## Spag7 – Sperm-associated antigen 7, Mus musculus [Q7TNE3]

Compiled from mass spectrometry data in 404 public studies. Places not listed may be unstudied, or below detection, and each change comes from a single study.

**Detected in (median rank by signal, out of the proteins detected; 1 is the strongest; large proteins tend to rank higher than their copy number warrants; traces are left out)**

• E0771 cells: #990 of 6000 (1 study)
• pancreatic cancer organoids: #1000 of 5100 (1 study)
• CGR8 cells: #1100 of 6000 (1 study)
• neuroblastoma tumor: #1300 of 8200 (2 studies, 1100 to 1500)
• B16-F10 cells: #1400 of 7400 (1 study)
• neural stem cells: #1300 of 6000 (2 studies, 1100 to 1500)
• bone marrow inflammatory monocytes: #1400 of 6700 (1 study)
• pancreatic cancer cells: #1400 of 7100 (1 study)
• neural progenitor cells: #1100 of 4600 (2 studies, 890 to 1400)
• Neuro-2a cells: #1500 of 7200 (2 studies, 1300 to 1700)
• embryonic cerebral cortex: #1400 of 6200 (2 studies, 1000 to 1700)
• blood progenitor cells: #1600 of 8300 (1 study)
• BV-2 cells: #1400 of 6100 (4 studies, 1300 to 2100)
• retinal progenitor cells: #1200 of 4700 (1 study)
• retina: #1200 of 4500 (12 studies, middle half 940 to 1500)
• head: #1400 of 5800 (1 study)
• blood myeloid cells: #1500 of 6000 (1 study)
• lung adenocarcinoma cells: #1400 of 5500 (1 study)
• posterior presomitic mesoderm: #1700 of 7400 (1 study)
• hematopoietic stem cells: #1500 of 5100 (2 studies, 700 to 2200)
• round spermatids: #1600 of 6100 (2 studies, 1600 to 1700)
• small cell lung cancer cells: #1600 of 5700 (1 study)
• embryonic stem cells: #1500 of 5000 (25 studies, middle half 1200 to 2000)
• cortex: #1700 of 6700 (1 study)
• fetal liver HSPCs: #1300 of 3800 (1 study)
• pre-B cells: #1200 of 3000 (2 studies, 880 to 1500)
• Hepa 1-6 cells: #1700 of 6100 (2 studies, 1000 to 2400)
• somites: #2000 of 7500 (1 study)
• pluripotent stem cells: #1900 of 7000 (1 study)
• MutuDC cells: #1800 of 6400 (1 study)
• gastruloids: #1600 of 5000 (1 study)
• T cells: #1900 of 6800 (2 studies, 1800 to 2100)
• cardiac outflow tract: #1800 of 6200 (1 study)
• renal proximal tubule cells: #1100 of 2000 (1 study)
• anterior presomitic mesoderm: #2100 of 7500 (1 study)
• neocortex: #1700 of 5100 (1 study)
• blastocyst: #1600 of 4400 (3 studies, 1300 to 2100)
• diaphragm: #1900 of 6100 (1 study)
• cytotoxic T cells: #2000 of 6600 (5 studies, 1900 to 3500)
• CD8+ T cells: #2000 of 6600 (13 studies, middle half 1600 to 2200)
• natural killer cells: #1600 of 4600 (2 studies, 1600 to 1700)
• activated CD4+ T cells: #1700 of 4600 (2 studies, 1400 to 1900)
• peritoneal exudate cells: #1700 of 4700 (1 study)
• peritoneal mast cells: #1700 of 4700 (1 study)
• preCFU-E bone marrow progenitors: #1600 of 4400 (1 study)
• activated splenocytes: #1800 of 5000 (1 study)
• CD4+ T cells: #2100 of 7100 (7 studies, 1500 to 3300)
• BMA3.1A7 cells: #1900 of 5500 (1 study)
• NIH-3T3 cells: #1700 of 4600 (8 studies, middle half 1500 to 2300)
• Th2 cells: #2200 of 7200 (2 studies, 1500 to 2900)
• preMegE bone marrow progenitors: #1700 of 4200 (1 study)
• activated T cells: #1300 of 2300 (1 study)
• Ba/F3 cells: #1900 of 5300 (2 studies, 1800 to 2100)
• lineage-negative bone marrow cells: #1700 of 4000 (1 study)
• pancreatic epithelial cells: #2000 of 5400 (1 study)
• podocytes: #2300 of 7400 (1 study)
• Hoxb8-FL cells: #1400 of 2600 (1 study)
• RAW264.7 cells (Mus musculus with Streptococcus suis): #1500 of 2800 (1 study)
• ML-1 cells: #2300 of 7000 (1 study)
• MPC3 cells: #1400 of 2500 (1 study)
• spleen: #2400 of 7500 (9 studies, middle half 1900 to 3300)
• activated B cells: #2500 of 7800 (2 studies, 2000 to 2900)
• spermatogonia: #2200 of 5900 (2 studies, 2100 to 2300)
• AML cells: #2100 of 5600 (1 study)
• microglia: #2200 of 6100 (6 studies, 1500 to 3800)
• NCU10K cells: #1700 of 3600 (1 study)
• femur: #2300 of 6200 (1 study)
• embryonic fibroblasts: #2300 of 6400 (21 studies, middle half 1800 to 2800)
• cortical cultures: #1500 of 2700 (2 studies, 360 to 2600)
• leukemia stem cells: #2300 of 6100 (2 studies, 2200 to 2300)
• lymph node T cells: #2400 of 7000 (1 study)
• cerebellum: #2300 of 6000 (7 studies, 1500 to 4500)
• spleen B cells: #2200 of 5900 (2 studies, 2100 to 2400)
• induced regulatory T cells: #1800 of 3800 (1 study)
• mammary tumor cells: #1500 of 2700 (1 study)
• Hoxb8 progenitor cells: #2000 of 4800 (1 study)
• γδT17 cells: #2300 of 6100 (1 study)
• naive CD8+ T cells: #2100 of 4700 (2 studies, 1400 to 2700)
• spermatocytes: #2500 of 7000 (1 study)
• naive CD4+ T cells: #1900 of 3800 (1 study)
• B cells: #2500 of 6800 (2 studies, 2300 to 2700)
• hepatoma cells: #2800 of 8600 (1 study)
• Pfa1 cells: #2000 of 4100 (1 study)
• thymus: #2700 of 7800 (3 studies, 1400 to 4300)
• LM3 cells: #2300 of 5800 (1 study)
• mIMCD-3 cells: #2200 of 5100 (2 studies, 1700 to 2700)
• pelvis: #2500 of 6100 (1 study)
• embryo head: #2700 of 7400 (1 study)
• MEF cells: #2300 of 5100 (1 study)
• hematopoietic progenitor cells: #2600 of 6600 (1 study)
• bone marrow neutrophils: #2100 of 4200 (1 study)
• soleus muscle: #1900 of 3600 (2 studies, 1200 to 2600)
• inhibitory forebrain neurons: #2000 of 3800 (1 study)
• bone marrow-derived macrophages: #2500 of 6200 (8 studies, middle half 2000 to 3200)
• tenocytes: #2600 of 6200 (1 study)
• granulosa cells: #1800 of 3200 (1 study)
• morula: #2100 of 4300 (2 studies, 1600 to 2700)
• forearm bone: #2600 of 6400 (1 study)
• C2C12 myotubes: #2000 of 3600 (1 study)
• embryo: #2400 of 5400 (2 studies, 1700 to 3100)
• colon: #3100 of 8800 (3 studies, 2900 to 4100)
• skeletal muscle: #2100 of 4200 (6 studies, 1500 to 2700)
• cortical neurons: #2500 of 5500 (5 studies, 1600 to 4400)
• LLC cells: #2500 of 5500 (1 study)
• ovary: #2800 of 6900 (2 studies, 2500 to 3100)
• bEnd.3 cells: #2500 of 5300 (2 studies, 2300 to 2700)
• C2C12 cells: #2700 of 6100 (2 studies, 2400 to 3000)
• neural retina: #2700 of 6200 (2 studies, 1100 to 4300)
• forebrain excitatory neurons: #2300 of 4700 (1 study)
• RAW264.7 cells: #2500 of 5100 (4 studies, 990 to 3000)
• marginal zone B cells: #2400 of 4900 (1 study)
• splenic marginal zone B cells: #2400 of 4900 (1 study)
• intestinal organoids: #2300 of 4600 (3 studies, 1600 to 2800)
• IMG microglial cells: #3100 of 7700 (2 studies, 3000 to 3100)
• cortical GFP-negative cells: #2400 of 4700 (1 study)
• peritoneal macrophages: #2900 of 6800 (1 study)
• mast cells: #2900 of 6600 (1 study)
• jejunum: #2900 of 6700 (2 studies, 2200 to 3600)
• cortical neurons (Mus musculus with West Nile virus): #2500 of 4800 (1 study)
• macrophages: #2600 of 5500 (2 studies, 2000 to 3300)
• glomerulus: #2800 of 6100 (3 studies, 2300 to 4200)
• muscle stem cells: #2700 of 5900 (2 studies, 2700 to 2800)
• spinal cord stem cell cultures: #2500 of 4900 (1 study)
• bone marrow pro/pre-B cells: #2300 of 4200 (1 study)
• blood basophils: #2200 of 3700 (1 study)
• bone marrow monocytes: #2300 of 4100 (1 study)
• spleen T cells: #2100 of 3300 (1 study)
• heart left ventricle: #2400 of 4200 (1 study)
• B16 cells: #2800 of 5600 (1 study)
• muscle-tendon junction: #2200 of 3400 (1 study)
• glomeruli: #3700 of 9700 (1 study)
• immortalized bone marrow-derived macrophages: #2700 of 5100 (3 studies, 2200 to 3400)
• late 1-cell embryo: #2700 of 5200 (2 studies, 2500 to 2900)
• iKras PDAC cells: #2700 of 5100 (1 study)
• liver sinusoidal endothelial cells: #3100 of 6500 (1 study)
• intestine: #3400 of 7800 (2 studies, 2600 to 4100)
• CLU177 cells: #2500 of 4100 (1 study)
• spinal cord neural stem cells: #2800 of 5400 (1 study)
• lung tumor: #2600 of 4400 (1 study)
• MII oocytes: #2800 of 5200 (2 studies, 2700 to 2900)
• Paneth cells: #2600 of 4600 (1 study)
• Hoxb8-derived macrophages: #2800 of 5100 (2 studies, 2400 to 3200)
• pancreatic islets: #3300 of 7200 (4 studies, 3100 to 4900)
• right ventricle: #2800 of 4900 (3 studies, 2500 to 3200)
• GT1-7 cells: #2400 of 3700 (1 study)
• AML12 cells: #2500 of 4100 (3 studies, 1800 to 2900)
• hypothalamus: #3400 of 7100 (3 studies, 3300 to 3700)
• left ventricle: #2800 of 4900 (4 studies, 2600 to 3100)
• heart: #2800 of 4800 (12 studies, middle half 2100 to 2900)
• lung fibroblasts: #3400 of 7100 (1 study)
• J774A.1 cells: #3100 of 5900 (1 study)
• pancreas: #3500 of 7400 (2 studies, 3400 to 3600)
• testis: #3400 of 7200 (5 studies, 2500 to 4700)
• cerebral cortex: #3300 of 6600 (9 studies, middle half 2500 to 4300)
• hippocampus: #3300 of 6700 (8 studies, middle half 2300 to 3800)
• Paneth cells (Mus musculus with Salmonella enterica): #2800 of 4600 (1 study)
• fibroblasts: #3300 of 6400 (2 studies, 2300 to 4300)
• lung: #3400 of 6600 (9 studies, middle half 2600 to 4700)
• sublingual gland: #2600 of 3900 (1 study)
• dentate gyrus granule cell layer: #2600 of 3700 (1 study)
• paw skin: #3500 of 6900 (2 studies, 3400 to 3600)
• colon epithelial cells: #3500 of 6800 (3 studies, 1900 to 3900)
• primary myoblasts: #3300 of 6000 (1 study)
• splenic red pulp macrophages: #3400 of 6400 (1 study)
• kidney: #3700 of 7100 (8 studies, middle half 3200 to 4300)
• brown adipose tissue: #3400 of 6000 (4 studies, 2800 to 4600)
• lung neutrophils: #2800 of 4200 (1 study)
• glomerular endothelial cells: #2800 of 4000 (1 study)
• cancer-associated fibroblasts: #3300 of 5500 (1 study)
• full-grown oocytes: #2900 of 4200 (1 study)
• small intestine: #3400 of 6000 (2 studies, 2400 to 4500)
• cortical cultures (Mus musculus with Human alphaherpesvirus 1): #2900 of 4100 (1 study)
• cultured microglia: #3800 of 7000 (1 study)
• Th17 cells: #3100 of 4600 (2 studies, 2000 to 4100)
• liver: #3700 of 6600 (25 studies, middle half 3200 to 4200)
• NSC-34 cells: #3600 of 6300 (1 study)
• prefrontal cortex: #3300 of 5100 (3 studies, 2900 to 4200)
• late 2-cell embryo: #3300 of 5200 (2 studies, 3000 to 3600)
• adipose tissue: #3800 of 6500 (1 study)
• brain: #4000 of 7300 (10 studies, middle half 2700 to 4200)
• gastrocnemius muscle: #3200 of 4700 (2 studies, 2800 to 3600)
• mini-oocytes: #3700 of 6000 (1 study)
• large intestine: #4100 of 7300 (1 study)
• astrocytes: #3800 of 6200 (1 study)
• left atrium: #3500 of 5300 (2 studies, 3300 to 3600)
• gonadal white adipocytes: #4200 of 7600 (1 study)
• immortalized macrophages: #3400 of 4900 (1 study)
• thalamus: #4600 of 8800 (1 study)
• kidney tubules: #4000 of 6600 (1 study)
• epididymal white adipose tissue: #4100 of 6700 (2 studies, 3700 to 4500)
• mammary xenograft tumor (Homo sapiens with Mus musculus): #4500 of 8100 (1 study)
• forebrain: #4400 of 7600 (1 study)
• nucleus accumbens: #3700 of 5400 (1 study)
• MIN6 cells: #4600 of 8300 (1 study)
• N9 microglia: #4100 of 6300 (1 study)
• dorsal root ganglion: #4900 of 8800 (2 studies)
• gonadal adipose tissue: #4200 of 6400 (1 study)
• brain endothelial cells: #4500 of 7200 (1 study)
• striatum: #4500 of 7200 (4 studies, 3000 to 5400)
• bone marrow: #4700 of 7600 (2 studies, 3800 to 5500)
• kidney glomerulus: #5000 of 8800 (1 study)
• thoracic aorta: #4800 of 7900 (1 study)
• visceral adipose tissue: #5400 of 8700 (1 study)
• subcutaneous adipose tissue: #5500 of 8700 (1 study)

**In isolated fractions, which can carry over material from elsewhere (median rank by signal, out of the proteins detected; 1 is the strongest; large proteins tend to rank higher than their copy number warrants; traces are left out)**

• stem cells, chromatin: #550 of 4300 (1 study)
• early differentiated embryonic stem cells, chromatin: #600 of 4200 (1 study)
• iKras PDAC cells, OOPS organic phase: #480 of 2600 (1 study)
• embryonic stem cells, chromatin: #800 of 3500 (3 studies, 690 to 1100)
• epiblast stem cells, chromatin: #920 of 4000 (1 study)
• bone marrow, membranes: #1500 of 8900 (1 study)
• bone marrow, cytoplasm: #1500 of 7300 (1 study)
• embryonic stem cells, nucleus: #1400 of 5400 (2 studies, 1200 to 1500)
• brain microvessels, microvascular fragments: #2500 of 9100 (1 study)

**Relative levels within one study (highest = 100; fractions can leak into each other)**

• thymus 100, spleen 54
• blastocyst 100, late 1-cell embryo 47, morula 46, MII oocytes 41, down to 4-cell embryo 26
• microglia 100, BV-2 cells 83, cultured microglia 21
• small intestine 100, skeletal muscle 94, kidney 69, heart 64, down to subcutaneous white adipose tissue 33
• paw skin 100, dorsal spinal cord 56, dorsal root ganglion 55, sciatic nerve 46
• fractions of neural stem cells: whole 100, cytosol 90, nucleus 25
• cerebellum 100, olfactory bulb 74, tectum 68, striatum 55, down to hippocampus 42

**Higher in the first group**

• primary B cells from mouse lymph nodes, activated in culture | LPS + IL-4 stimulation vs naive | 1.9× (n=3)
• hippocampus of adult mice | type 2 diabetes (DMSO vehicle) vs healthy control | 2.4× (n=4)
• liver of mice | liver-specific Lonp1 knockout vs wild type | 1.7× (n=3)
• cytoplasmic fraction of livers from 3-month-old C57BL/6 mice | hepatocyte-specific Atg7 knockout vs control | 1.9×
• cultured primary mouse mast cells | IL-4 and IL-33 vs untreated | 1.8× (n=4)
• naive CD4+ T cells purified from spleens of mice | 24 h activation with anti-CD3/CD28 vs resting, young mice | 2.4× (n=3)
• sciatic nerve of 4-week-old female mice | spared nerve injury vs sham surgery, 14 days after | quantified only in female 4w SNI d14 (n=5)
• sorted male germ cells from mouse testis | early pachytene vs zygotene spermatocytes | 1.9× (n=3)

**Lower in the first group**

• membrane fraction of bone marrow cells from INR leukemic mice cultured ex vivo | methyl beta-cyclodextrin (24 h) vs vehicle | 1.5× (n=3)
• membrane fraction of bone marrow cells from INR leukemic mice co-cultured with bone marrow endothelial cells | Compound 27 Elovl1 inhibitor (7 days) vs vehicle | 2.1× (n=3)
• primary CD4+ T cells from mice transduced with an empty vector | CD3/CD28 activation for 48 h vs non-stimulated, empty vector | 1.5× (n=4)
• mouse embryonic fibroblasts and early iPSC colonies during reprogramming with Yamanaka factors | CYLD-deficient vs wild-type, day 3 of reprogramming | 3.5× (n=3)
• mouse embryonic fibroblasts and early iPSC colonies during reprogramming with Yamanaka factors | CYLD-deficient vs wild-type, day 4 of reprogramming | 2.5× (n=3)
• mouse E14Tg2a embryonic stem cells | epiblast-like stem cells (72 h) vs 2iL ground state | 1.5× (n=3)
• neutrophils differentiated from mouse Hoxb8 cells for 4 days vs mouse Hoxb8 cell-derived progenitors, before differentiation | day 4 neutrophils vs day 0 progenitors, control cells | 2.9× (n=3)
• immortalized bone-marrow-derived macrophages from mice | transfected Kdo2-lipid A (1 ng/mL, 24 h) vs untreated | 2× (n=3)
• mini-gut organoids grown from mouse Lgr5+ intestinal stem cells in Matrigel | differentiated enterocyte-like state (Wnt inhibition with IWP-2) vs crypt-like state (Wnt stimulation with CHIR99021) | 1.7× (n=3)
• mini-gut organoids grown in Matrigel from mouse Lgr5+ intestinal stem cells | differentiated (Wnt inhibition, IWP-2) vs crypt-like (Wnt stimulation, CHIR99021) | 1.7× (n=3)
• kidney of C57BL/6J mice | 4 weeks vs 1 week of age | 1.9× (n=10)
• whole lenses of postnatal day 1 C57BL/6J mice vs whole lenses of embryonic day 15.5 C57BL/6J mice | postnatal day 1 vs embryonic day 15.5, wild type | 1.6× (n=3)
• macrophages differentiated in culture from mouse Hoxb8 progenitors with M-CSF | poly(I:C) (10 µg/ml, 24 h) vs untrained | 1.7× (n=4)
• mouse embryonic fibroblast (MEF) cells | osmotic stress (sucrose 450 mosm/L, 24 h) vs control medium, both mock transfected | 1.7× (n=5)
• mouse NIH-3T3 fibroblasts | valinomycin with oleic acid vs valinomycin alone | 2.9× (n=3)
• pancreatic islets of female mice | beta-cell Vps41 knockout vs floxed control | 1.6× (n=3)
• primary hepatocytes isolated from liver of adult male C57BL/6NTac mice and 2D-cultured vs liver of adult male C57BL/6NTac mice | 24 h 2D culture of primary hepatocytes vs whole liver | 1.8× (n=8)
• sorted male germ cells from mouse testis | zygotene vs leptotene spermatocytes | 2.5× (n=3)
• testis of six-week-old male C57 mice | NHWD870 (4 mg/kg, 3 weeks) vs untreated | 1.6× (n=3)

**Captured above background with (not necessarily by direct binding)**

• biotin-phenol proximity-labeled streptavidin pull-downs from AAV-infected primary mouse cortical neurons | APEX2-CDK3 proximity labeling vs control AAV | quantified only in APEX2-CDK3 (n=3)
• anti-FLAG pull-downs from crosslinked chromatin of mouse embryonic stem cells | Morc3-3xFLAG pull-down vs untagged control pull-down | quantified only in Morc3-FLAG (n=3)
• anti-FLAG pull-downs from crosslinked chromatin of mouse embryonic stem cells | wild-type Morc3-3xFLAG rescue pull-down vs untagged control pull-down | quantified only in Morc3 wt rescue (n=3)
• streptavidin pull-downs of biotinylated proteins from S-phase synchronized mouse NIH3T3 cells | MCM2-TurboID pull-down vs control | quantified only in MCM2 (n=2)
• streptavidin pull-downs of biotinylated proteins from S-phase synchronized mouse NIH3T3 cells | POLE3-TurboID pull-down vs control | quantified only in POLE3 (n=2)
• streptavidin pull-downs of biotinylated proteins from S-phase synchronized mouse NIH3T3 cells | POLE4-TurboID pull-down vs control | quantified only in POLE4 (n=2)

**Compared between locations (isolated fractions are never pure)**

• Mus musculus | cerebellum vs frontal cortex | 2.1× higher (n=8)
• mouse neural stem cells | nucleus vs whole cell input | 4.1× lower (n=4)
• mouse neural stem cells | nucleus vs cytosol | 3.7× lower (n=4)
• Mus musculus | outer nuclear layer vs photoreceptor segments, in control mice | 1.7× higher (n=6)
• Mus musculus | thymus vs spleen | 1.6× higher (n=3)

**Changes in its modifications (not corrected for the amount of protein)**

• S114 phosphorylation (Q7TNE3): mouse 3T3-L1 adipocytes differentiated in culture | chronic insulin vs untreated, both insulin-stimulated | 2.1× higher (n=4)
• S114 phosphorylation (UID50337): mouse IB10 embryonic stem cells | 1 Gy X-rays vs unirradiated, 4 h after irradiation | 1.5× higher (n=6)
• S158 phosphorylation (Q7TNE3): hippocampus of adult male C57BL/6N mice | pilocarpine-induced status epilepticus vs mock treatment, both 4 h after, diazepam given to both | 1.3× higher (n=4)
• S158 phosphorylation (Q7TNE3): mouse mammary tumour cells with a conditional p38a (Mapk14) allele, SILAC-labelled cultures, phosphopeptide-enriched | p38a deletion (4-hydroxytamoxifen) vs ethanol vehicle | 3.7× higher (n=7)
• S202 phosphorylation (Q7TNE3): mouse 3T3-L1 adipocytes differentiated in culture | insulin (100 nM, 10 min) vs no insulin, in control cells | 9× higher (n=6)
• S202 phosphorylation (Q7TNE3): mouse 3T3-L1 adipocytes differentiated in culture | insulin (100 nM, 10 min) vs no insulin, in dexamethasone-treated cells | 9.2× higher (n=4)
• S202 phosphorylation (Q7TNE3): mouse 3T3-L1 adipocytes differentiated in culture | insulin (100 nM, 10 min) vs no insulin, in TNF-treated cells | 7.4× higher (n=4)
• S202 phosphorylation (Q7TNE3): mouse 3T3-L1 adipocytes differentiated in culture | insulin (100 nM, 10 min) vs no insulin, in MPQ-treated cells | 7.7× higher (n=4); this study has 3 more such comparisons
• S219 phosphorylation (Q7TNE3): 3T3-L1 adipocytes differentiated in culture from fibroblasts | insulin stimulation vs no insulin, both untreated | quantified only in control insulin (n=4)
• S219 phosphorylation (Q7TNE3): mouse 3T3-L1 adipocytes differentiated in culture | insulin (100 nM, 10 min) vs no insulin, in control cells | 19× higher (n=6)
• S219 phosphorylation (Q7TNE3): mouse 3T3-L1 adipocytes differentiated in culture | insulin (100 nM, 10 min) vs no insulin, in dexamethasone-treated cells | 16× higher (n=4)
• S219 phosphorylation (Q7TNE3): mouse 3T3-L1 adipocytes differentiated in culture | insulin (100 nM, 10 min) vs no insulin, in TNF-treated cells | 9.5× higher (n=4)
• S219 phosphorylation (Q7TNE3): mouse 3T3-L1 adipocytes differentiated in culture | insulin (100 nM, 10 min) vs no insulin, in MPQ-treated cells | 22× higher (n=4); this study has 3 more such comparisons
• S219 phosphorylation (Q7TNE3): mouse Ba/F3 pro-B cells expressing JAK2 | EPO vs untreated, wild-type JAK2 | quantified only in WT EPO (n=4)
• S219 phosphorylation (Q7TNE3): mouse Ba/F3 pro-B cells expressing JAK2 | ruxolitinib and EPO vs EPO alone, wild-type JAK2 | quantified only in WT EPO (n=4)
• S219 phosphorylation (Q7TNE3): mouse embryonic stem cells grown in SILAC medium | etoposide (0.5 µM, 4 h) vs untreated | 3.4× lower (n=2)
• S219 phosphorylation (Q7TNE3): left ventricle tissue of adult mice | enalapril and metoprolol vs saline, in sham-operated mice | 5.6× lower (n=6)
• S219 phosphorylation (Q7TNE3): mouse NIH3T3 cell clones stably expressing human Erk1 | day 3 vs day 1 after plating, wild-type Erk1 | 4.4× lower (n=3)
• S219 phosphorylation (Q7TNE3): mouse NIH3T3 cell clones stably expressing human Erk1 | day 3 vs day 1 after plating, Erk1 R84H | 1.9× lower (n=3)